## Glycine max PPR_long domain-containing protein (LOC100799053)

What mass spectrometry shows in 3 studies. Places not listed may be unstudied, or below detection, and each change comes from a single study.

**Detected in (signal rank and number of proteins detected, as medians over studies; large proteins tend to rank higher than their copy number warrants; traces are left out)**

• radicle | #1600 of 3100 (1 study)
• leaf | #3000 of 7200 (1 study)

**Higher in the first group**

• roots including hypocotyl of 4-day-old soybean seedlings, cultivar Enrei | flooding (2 days) vs non-flooded, in wild type | 1.6× (n=3)